Nup88 (Nuclear pore complex protein Nup88) in Mus musculus

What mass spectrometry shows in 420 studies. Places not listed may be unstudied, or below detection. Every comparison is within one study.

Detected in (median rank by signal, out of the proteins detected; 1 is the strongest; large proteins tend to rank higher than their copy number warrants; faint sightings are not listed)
• spinal cord stem cell cultures — rank 580 of 4900 (1 study)
• MH22a cells — rank 750 of 6300 (1 study)
• hepatoma cells — rank 1000 of 8600 (1 study)
• lymph node T cells — rank 1000 of 7000 (1 study)
• B16-F10 cells — rank 1100 of 7400 (1 study)
• pluripotent stem cells — rank 1100 of 7000 (1 study)
• E0771 cells — rank 1200 of 6000 (1 study)
• induced regulatory T cells — rank 940 of 3800 (1 study)
• N9 microglia — rank 1200 of 6300 (1 study)
• B16 cells — rank 1200 of 5600 (1 study)
• retinal progenitor cells — rank 1100 of 4700 (1 study)
• blood progenitor cells — rank 1500 of 8300 (1 study)
• embryonic cerebral cortex — rank 1300 of 6200 (2 studies, 850 to 1700)
• T cells — rank 1300 of 6100 (3 studies, 1200 to 1600)
• naive CD4+ T cells — rank 1100 of 3800 (3 studies, 480 to 1700)
• CGR8 cells — rank 1400 of 6000 (1 study)
• mIMCD-3 cells — rank 1300 of 5100 (2 studies, 1200 to 1300)
• NSC-34 cells — rank 1400 of 6300 (1 study)
• activated CD4+ T cells — rank 1200 of 4600 (2 studies, 840 to 1600)
• cytotoxic T cells — rank 1500 of 6600 (5 studies, 1300 to 1600)
• CD8+ T cells — rank 1500 of 6500 (15 studies, middle half 1400 to 2000)
• full-grown oocytes — rank 1200 of 4200 (1 study)
• CD4+ T cells — rank 1600 of 7100 (7 studies, 940 to 2400)
• Pfa1 cells — rank 1200 of 4100 (1 study)
• BV-2 cells — rank 1500 of 6200 (3 studies, 1200 to 2200)
• immortalized bone marrow-derived macrophages — rank 1400 of 5100 (3 studies, 1000 to 1800)
• kidney medullary cells — rank 1300 of 4200 (1 study)
• hematopoietic progenitor cells — rank 1600 of 6600 (1 study)
• orthotopic ovarian tumor — rank 600 of 930 (1 study)
• ML-1 cells — rank 1700 of 7000 (1 study)
• fibroblasts — rank 1600 of 6400 (2 studies, 1400 to 1800)
• embryonic stem cells — rank 1400 of 5000 (25 studies, middle half 1400 to 1700)
• colon epithelium (Mus musculus with Citrobacter rodentium) — rank 1600 of 6300 (1 study)
• activated splenocytes — rank 1500 of 5000 (1 study)
• neural stem cells — rank 1700 of 6500 (2 studies, 1600 to 1800)
• spermatogonia — rank 1600 of 5900 (2 studies, 1500 to 1700)
• embryo head — rank 1800 of 7400 (1 study)
• IMG microglial cells — rank 1800 of 7700 (2 studies, 1700 to 2000)
• Neuro-2a cells — rank 1800 of 6900 (3 studies, 1600 to 2000)
• naive CD8+ T cells — rank 1400 of 4700 (2 studies, 1200 to 1700)
• bone marrow-derived dendritic cells — rank 1200 of 3200 (1 study)
• somites — rank 1800 of 7500 (1 study)
• Th2 cells — rank 1800 of 7200 (2 studies, 1700 to 1900)
• anterior presomitic mesoderm — rank 1800 of 7500 (1 study)
• embryo — rank 1600 of 5400 (2 studies, 1500 to 1700)
• KP-1 cells — rank 1300 of 3600 (1 study)
• preCFU-E bone marrow progenitors — rank 1400 of 4400 (1 study)
• activated B cells — rank 1900 of 7800 (2 studies, 1800 to 2000)
• posterior presomitic mesoderm — rank 1900 of 7400 (1 study)
• small cell lung cancer cells — rank 1700 of 5700 (1 study)
• head — rank 1700 of 5800 (1 study)
• cortical astrocytes — rank 1800 of 6500 (1 study)
• J774A.1 cells — rank 1700 of 5900 (1 study)
• BMA3.1A7 cells — rank 1600 of 5500 (1 study)
• spinal cord macrophages — rank 2000 of 8400 (1 study)
• muscle satellite cells — rank 1200 of 2700 (1 study)
• inhibitory forebrain neurons — rank 1400 of 3800 (1 study)
• spermatocytes — rank 1900 of 7000 (1 study)
• large intestine — rank 2000 of 7300 (1 study)
• muscle stem cells — rank 1800 of 5900 (2 studies, 1800 to 1900)
• neocortex — rank 1700 of 5100 (1 study)
• MutuDC cells — rank 1900 of 6400 (1 study)
• preMegE bone marrow progenitors — rank 1600 of 4200 (1 study)
• C2C12 cells — rank 1900 of 6100 (2 studies, 1800 to 2000)
• NIH-3T3 cells — rank 1800 of 5700 (5 studies, 1300 to 2900)
• Th17 cells — rank 1600 of 4600 (2 studies, 1600 to 1700)
• gastruloids — rank 1700 of 5000 (1 study)
• leukemia stem cells — rank 1900 of 6100 (2 studies, 1800 to 2000)
• spleen T cells — rank 1400 of 3300 (1 study)
• tenocytes — rank 1900 of 6200 (1 study)
• bone marrow pro/pre-B cells — rank 1600 of 4200 (1 study)
• bone marrow — rank 2100 of 7600 (2 studies, 1200 to 3100)
• MEF cells — rank 1800 of 5100 (1 study)
• microglia — rank 1900 of 6100 (8 studies, middle half 1400 to 2100)
• late 1-cell embryo — rank 1800 of 5200 (2 studies, 1700 to 1900)
• LM3 cells — rank 1900 of 5800 (1 study)
• RAW264.7 cells — rank 1800 of 5300 (3 studies, 1500 to 2500)
• cancer-associated fibroblasts — rank 1900 of 5500 (1 study)
• embryonic fibroblasts — rank 1900 of 5500 (23 studies, middle half 1600 to 2200)
• MII oocytes — rank 1800 of 5200 (2 studies, 1600 to 2100)
• thymus — rank 2300 of 7900 (2 studies, 2100 to 2400)
• mast cells — rank 2100 of 6600 (1 study)
• lung fibroblasts — rank 2200 of 7100 (1 study)
• KPK cells — rank 1600 of 3700 (1 study)
• γδT17 cells — rank 2000 of 6100 (1 study)
• Hoxb8 progenitor cells — rank 1800 of 4800 (1 study)
• iKras PDAC cells — rank 1900 of 5100 (1 study)
• neuroblastoma tumor — rank 2400 of 8200 (2 studies, 2100 to 2700)
• immortalized macrophages — rank 1900 of 4900 (1 study)
• lung adenocarcinoma cells — rank 2000 of 5500 (1 study)
• spleen B cells — rank 2100 of 5900 (2 studies, 2000 to 2100)
• liver sinusoidal endothelial cells — rank 2200 of 6500 (1 study)
• natural killer cells — rank 1800 of 4600 (2 studies, 1700 to 1900)
• spinal cord neural stem cells — rank 2000 of 5400 (1 study)
• astrocytes — rank 2100 of 6200 (1 study)
• lineage-negative bone marrow cells — rank 1700 of 4000 (1 study)
• hepatocytes — rank 2300 of 7100 (2 studies, 1900 to 2700)
• cardiac outflow tract — rank 2200 of 6200 (1 study)
• LLC cells — rank 2000 of 5500 (1 study)
• colon epithelial cells — rank 2100 of 5800 (4 studies, 1600 to 2800)
• late 2-cell embryo — rank 2000 of 5200 (2 studies, 1900 to 2100)
• glomeruli — rank 2800 of 9700 (1 study)
• T-cell blasts — rank 1800 of 4100 (1 study)
• kidney glomerulus — rank 2700 of 8800 (1 study)
• B cells — rank 2200 of 6000 (3 studies, 1600 to 2900)
• bone marrow-derived macrophages — rank 2300 of 6100 (9 studies, middle half 2000 to 3300)
• Ba/F3 cells — rank 2000 of 4900 (3 studies, 1400 to 2100)
• podocytes — rank 2200 of 5500 (2 studies, 2000 to 2300)
• subcutaneous white adipose tissue — rank 2500 of 7100 (2 studies, 2400 to 2500)
• mammary tumor cells — rank 1500 of 2700 (1 study)
• testis — rank 2500 of 7200 (5 studies, 2000 to 3400)
• spleen — rank 2500 of 7000 (10 studies, middle half 2000 to 2700)
• ovary — rank 2500 of 6900 (2 studies, 2400 to 2500)
• activated T cells — rank 1400 of 2300 (1 study)
• jejunum — rank 2500 of 6700 (2 studies, 2200 to 2700)
• intestinal organoids — rank 2200 of 5300 (2 studies, 2100 to 2200)
• AML12 cells — rank 1900 of 4100 (3 studies, 1700 to 2500)
• liver endothelial cells — rank 1900 of 4100 (1 study)
• AML cells — rank 2300 of 5600 (1 study)
• skin fibroblasts — rank 2200 of 5400 (1 study)
• pancreatic cancer organoids — rank 2200 of 5100 (1 study)
• gonadal adipose tissue — rank 2500 of 6400 (1 study)
• pre-B cells — rank 1700 of 3000 (2 studies)
• splenic red pulp macrophages — rank 2500 of 6400 (1 study)
• small intestine epithelium — rank 2000 of 4200 (2 studies, 1900 to 2200)
• macrophages — rank 2300 of 5500 (2 studies, 1900 to 2700)
• blood myeloid cells — rank 2400 of 6000 (1 study)
• bEnd.3 cells — rank 2300 of 5300 (2 studies, 2300 to 2400)
• blood basophils — rank 2000 of 3700 (1 study)
• round spermatids — rank 2500 of 6100 (2 studies, 2400 to 2600)
• lung neutrophils — rank 2100 of 4000 (2 studies, 1800 to 2300)
• bone marrow neutrophils — rank 2100 of 4100 (2 studies)
• primary myoblasts — rank 2400 of 5000 (2 studies, 1700 to 3000)
• neural retina — rank 2700 of 6200 (2 studies, 2600 to 2700)
• forebrain excitatory neurons — rank 2300 of 4700 (1 study)
• intestinal epithelial cells — rank 2900 of 7300 (1 study)
• CLU177 cells — rank 2200 of 4100 (1 study)
• dentate gyrus — rank 2400 of 4700 (1 study)
• blastocyst — rank 2300 of 4400 (3 studies, 1500 to 2300)
• cortical neurons (Mus musculus with West Nile virus) — rank 2400 of 4800 (1 study)
• epididymal white adipose tissue — rank 2800 of 6700 (2 studies, 2500 to 3200)
• nucleus pulposus — rank 2300 of 4300 (1 study)
• pancreatic epithelial cells — rank 2500 of 5400 (1 study)
• small intestine — rank 2700 of 6000 (2 studies, 2600 to 2700)
• alveolar type 2 cells — rank 2200 of 3700 (1 study)
• brain endothelial cells — rank 2500 of 4900 (4 studies, 2000 to 2700)
• thoracic aorta — rank 3200 of 7900 (1 study)
• calvaria — rank 2400 of 4600 (1 study)
• C2C12 myotubes — rank 2600 of 5400 (2 studies, 2500 to 2800)
• Y1 cells — rank 2100 of 3400 (1 study)
• glomerular endothelial cells — rank 2300 of 4000 (1 study)
• forearm bone — rank 2900 of 6400 (1 study)
• glomerulus — rank 2900 of 6200 (4 studies, 2300 to 3200)
• Hepa 1-6 cells — rank 2900 of 6100 (2 studies, 1900 to 3800)
• lung — rank 3000 of 6600 (11 studies, middle half 2900 to 3900)
• NCU10K cells — rank 2200 of 3600 (1 study)
• peritoneal macrophages — rank 3100 of 6800 (1 study)
• pancreatic cancer cells — rank 3200 of 7100 (1 study)
• dorsal root ganglion — rank 3300 of 7900 (3 studies, 3300 to 4200)
• mini-oocytes — rank 2900 of 6000 (1 study)
• paw skin — rank 3100 of 6900 (2 studies, 2700 to 3600)
• Hoxb8-derived neutrophils — rank 2400 of 3900 (1 study)
• GT1-7 cells — rank 2500 of 4200 (1 study)
• MIN6 cells — rank 3500 of 8300 (1 study)
• cortical cultures (Mus musculus with Human alphaherpesvirus 1) — rank 2400 of 4100 (1 study)
• preosteoclasts — rank 2800 of 5600 (1 study)
• intestinal crypts — rank 2400 of 3800 (2 studies, 2000 to 2800)
• pelvis — rank 3000 of 6100 (1 study)
• pancreatic islets — rank 3300 of 7200 (4 studies, 790 to 3600)
• colon — rank 3500 of 8200 (4 studies, 2800 to 5100)
• forebrain — rank 3400 of 7600 (1 study)
• midbrain — rank 2800 of 5100 (1 study)
• cortical GFP-negative cells — rank 2700 of 4700 (1 study)
• retina — rank 3100 of 5900 (6 studies, 2700 to 4000)
• adipose tissue — rank 3200 of 6500 (1 study)
• visceral adipose tissue — rank 3200 of 6300 (2 studies, 2700 to 3600)
• subcutaneous adipose tissue — rank 3700 of 8700 (1 study)
• aorta — rank 2800 of 4800 (1 study)
• colon (Mus musculus with Citrobacter rodentium) — rank 2800 of 4700 (1 study)
• Paneth cells — rank 2700 of 4600 (1 study)
• cortical neurons — rank 3100 of 6000 (5 studies, 2400 to 4900)
• gonadal white adipocytes — rank 3500 of 7600 (1 study)
• marginal zone B cells — rank 2800 of 4900 (1 study)
• splenic marginal zone B cells — rank 2800 of 4900 (1 study)
• femur — rank 3200 of 6200 (1 study)
• hippocampus — rank 3400 of 6900 (8 studies, middle half 2700 to 4000)
• stomach — rank 3600 of 7700 (3 studies, 1800 to 4100)
• cortical cultures — rank 2700 of 4200 (1 study)
• ileum — rank 3200 of 6100 (1 study)
• kidney — rank 3200 of 6000 (13 studies, middle half 2600 to 3700)
• brain — rank 3600 of 7500 (11 studies, middle half 3000 to 4300)
• cultured microglia — rank 3500 of 7000 (1 study)
• alveolar macrophages — rank 2600 of 4000 (1 study)
• Paneth cells (Mus musculus with Salmonella enterica) — rank 2800 of 4600 (1 study)
• intestine — rank 3300 of 6200 (2 studies, 3000 to 3700)
• prefrontal cortex — rank 3400 of 6200 (3 studies, 3300 to 4400)
• bone marrow inflammatory monocytes — rank 3500 of 6700 (1 study)
• reprogrammed hepatocytes — rank 2700 of 3800 (1 study)
• heart left ventricle — rank 3100 of 5100 (1 study)
• liver — rank 3300 of 5900 (36 studies, middle half 2700 to 3900)
• peritoneal exudate cells — rank 3000 of 4700 (1 study)
• peritoneal mast cells — rank 3000 of 4700 (1 study)
• distal colon — rank 3400 of 6000 (1 study)
• bone marrow monocytes — rank 2800 of 4100 (1 study)
• pericytes — rank 3200 of 5000 (1 study)
• cerebellum — rank 3600 of 6500 (4 studies, 1900 to 4000)
• proximal colon — rank 3500 of 5900 (1 study)
• gastric epithelial cells — rank 3000 of 4400 (1 study)
• striatum — rank 4000 of 7800 (3 studies, 2800 to 5100)
• calvarial osteoblasts — rank 3200 of 4800 (1 study)
• pancreas — rank 4100 of 7400 (2 studies, 3700 to 4500)
• sciatic nerve — rank 4100 of 7000 (3 studies, 3800 to 4200)
• lung tumor — rank 3700 of 5500 (1 study)
• left ventricle — rank 3600 of 5100 (2 studies, 3200 to 3900)
• brown adipose tissue — rank 3900 of 6000 (4 studies, 2300 to 4100)
• cerebral cortex — rank 4200 of 6900 (6 studies, 3500 to 4600)
• hypothalamus — rank 4300 of 7100 (3 studies, 3800 to 4700)
• kidney tubules — rank 4000 of 6100 (2 studies, 3700 to 4300)
• heart — rank 4200 of 6200 (4 studies, 3400 to 4500)
• primary neurons — rank 5400 of 9200 (1 study)
• thalamus — rank 5700 of 8800 (1 study)

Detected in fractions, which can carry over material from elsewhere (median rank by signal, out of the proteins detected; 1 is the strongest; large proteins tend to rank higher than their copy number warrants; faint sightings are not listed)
• pluripotent stem cells, chromatin — rank 300 of 5600 (1 study)
• C2C12 cells, nucleus — rank 460 of 5800 (1 study)
• brain, pericentric heterochromatin — rank 320 of 2800 (1 study)
• liver, pericentric heterochromatin — rank 280 of 2100 (1 study)
• embryonic stem cells, nucleus — rank 560 of 4900 (2 studies, 210 to 910)
• liver, nucleus — rank 440 of 2800 (1 study)
• embryonic stem cells, chromatin — rank 610 of 3900 (4 studies, 370 to 1200)
• early differentiated embryonic stem cells, chromatin — rank 640 of 4200 (1 study)
• epiblast stem cells, chromatin — rank 700 of 4000 (1 study)
• brain, nucleus — rank 660 of 3100 (1 study)
• embryonic stem cells, nuclear extract — rank 690 of 3200 (2 studies, 570 to 800)
• liver, nuclear extract — rank 1200 of 6500 (1 study)
• kidney, nuclear extract — rank 1500 of 7200 (1 study)
• bone marrow, membranes — rank 1700 of 8500 (1 study)
• mesothelial cells, membranes — rank 1400 of 6000 (1 study)
• lung, nuclear extract — rank 1600 of 7400 (1 study)
• bone marrow, cytoplasm — rank 2200 of 8000 (1 study)
• C2C12 cells, cytoplasm — rank 2100 of 6900 (1 study)

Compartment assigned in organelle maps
• nucleus — liver

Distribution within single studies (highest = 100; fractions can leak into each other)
• microglia 100, BV-2 cells 74, cultured microglia 26
• spleen 100, bone marrow 99, stomach 66, large intestine 61, down to heart 27
• paw skin 100, dorsal root ganglion 80, sciatic nerve 77, dorsal spinal cord 46
• fractions of neural stem cells: nucleus 100, whole 47, cytosol 15

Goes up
• activated vs naive, in primary B cells from mouse lymph nodes: 1.6× (n=3)
• anti-IgM (40 h) vs naive, in B cells purified from lymph nodes of adult C57BL/6 mice: 1.5× (n=3)
• anti-IgM + anti-CD40 (40 h) vs naive, in B cells purified from lymph nodes of adult C57BL/6 mice: 1.7× (n=3)
• anti-IgM + anti-CD40 + IL-4 (40 h) vs naive, in B cells purified from lymph nodes of adult C57BL/6 mice: 1.9× (n=3)
• anti-IgM + IL-4 (40 h) vs naive, in B cells purified from lymph nodes of adult C57BL/6 mice: 1.6× (n=3)
• blastocyst vs full-grown oocyte, in blastocysts from C57BL/6J female x PWK/PhJ male mice, cultured in vitro from 8-cell embryos vs full-grown oocytes of C57BL/6J female mice: 2.8× (n=2)
• DSS colitis day 80 vs healthy, in decellularized extracellular matrix of colon from mice: 1.7× (n=5)
• CYLD-deficient vs wild-type, day 4 of reprogramming, in mouse embryonic fibroblasts and early iPSC colonies during reprogramming with Yamanaka factors: 1.7× (n=3)
• postnatal day 30 vs postnatal day 1, wild type, in whole lenses of postnatal day 30 C57BL/6J mice vs whole lenses of postnatal day 1 C57BL/6J mice: 1.8× (n=3)
• osmotic stress (sucrose 450 mosm/L, 24 h) vs control medium, both mock transfected, in mouse embryonic fibroblast (MEF) cells: 1.6× (n=5)
• 24 h 2D culture of primary hepatocytes vs whole liver, in primary hepatocytes isolated from liver of adult male C57BL/6NTac mice and 2D-cultured vs liver of adult male C57BL/6NTac mice: quantified only in Cultured 24 h (n=8)
• Ube2h conditional knockout (Vav1-Cre) vs wild type, in sorted blood reticulocytes of mice: 1.3× (n=3)
• Pkp2 conditional knockout vs control, in right ventricle of mice: 1.4× (n=5)

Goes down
• day 4 neutrophils vs day 0 progenitors, control cells, in neutrophils differentiated from mouse Hoxb8 cells for 4 days vs mouse Hoxb8 cell-derived progenitors, before differentiation: 1.5× (n=3)
• high-fat diet-induced obesity vs chow-fed control, in inguinal white adipose tissue of adult male C57BL/6J mice: 2× (n=5)
• differentiated enterocyte-like state (Wnt inhibition with IWP-2) vs crypt-like state (Wnt stimulation with CHIR99021), in mini-gut organoids grown from mouse Lgr5+ intestinal stem cells in Matrigel: 1.7× (n=3)
• differentiated (Wnt inhibition, IWP-2) vs crypt-like (Wnt stimulation, CHIR99021), in mini-gut organoids grown in Matrigel from mouse Lgr5+ intestinal stem cells: 1.7× (n=3)
• 4 weeks vs 1 week of age, in kidney of C57BL/6J mice: 1.7× (n=10)
• 4F mini-oocytes (day 21) vs in vivo fully grown oocytes, in oocyte-like cells (mini-oocytes) induced in culture from mouse embryonic stem cells vs fully grown oocytes collected from ovaries of mice: 4.5× (n=3)
• 8F mini-oocytes (day 21) vs in vivo fully grown oocytes, in oocyte-like cells (mini-oocytes) induced in culture from mouse embryonic stem cells vs fully grown oocytes collected from ovaries of mice: 2.7× (n=3)
• valinomycin with oleic acid vs valinomycin alone, in mouse NIH-3T3 fibroblasts: quantified only in Valinomycin (n=3)
• postnatal day 5 vs day 2, in oocytes isolated from mouse ovaries: 2.6× (n=6)

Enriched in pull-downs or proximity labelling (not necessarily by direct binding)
• Twinkle-K320E-APEX2 vs empty vector, in APEX2 proximity-labelling streptavidin pull-downs from mouse C2C12 myoblasts: quantified only in K320E-APEX2 (n=3)
• FLAG-Eif4a2 PTC pull-down vs empty FLAG vector, in anti-FLAG pull-downs from Eif4a2-knockout mouse embryonic stem cells: 4.4× (n=3)

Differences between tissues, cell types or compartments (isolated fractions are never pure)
• isolated brain endothelial cells vs full brain tissue, in Mus musculus: 2.7× higher (n=4)
• dorsal spinal cord vs dorsal root ganglia, in Mus musculus: 1.7× lower (n=6)
• lung vs liver, ZT7, in Mus musculus nuclear extract: 2.2× lower (n=3)
• nucleus vs whole cell input, in mouse neural stem cells: 2.1× higher (n=4)
• nucleus vs cytosol, in mouse neural stem cells: 6.7× higher (n=4)
• TIS vs parental cell lysate, in Mus musculus T-cell blasts: 2× lower (n=3)
• exosomes vs parental cell lysate, in Mus musculus T-cell blasts: 8.7× lower (n=3)
• TIS vs parental cell lysate, in Mus musculus T-cell blasts: 5.3× lower (n=3)
• exosomes vs parental cell lysate, in Mus musculus T-cell blasts: 2.1× lower (n=3)

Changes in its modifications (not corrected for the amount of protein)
• S518 phosphorylation (Q8CEC0): Ybx1 shRNA knockdown vs non-targeting shRNA, in mouse Ba/F3 pro-B cells expressing JAK2 V617F: 1.7× lower (n=4)
• S710 phosphorylation (Q8CEC0): JAK2 V617F vs wild-type JAK2, both untreated, in mouse Ba/F3 pro-B cells expressing JAK2: quantified only in V617F untreated (n=4)
• S710 phosphorylation (Q8CEC0): HBSS starvation (1 h) vs fed DMEM, in ULK1-re-expressing cells, in ULK1/ULK2 double knockout mouse embryonic fibroblasts: 1.7× higher (n=5)
• S710 phosphorylation (Q8CEC0): 450 mOsm/l medium vs 350 mOsm/l control, both at 37 °C, in quiescent primary lung fibroblasts from mice, grown to confluence in culture: 1.4× lower (n=2)
• T526 phosphorylation (Q8CEC0): HBSS starvation (1 h) vs fed DMEM, in ULK1-re-expressing cells, in ULK1/ULK2 double knockout mouse embryonic fibroblasts: 1.7× higher (n=5)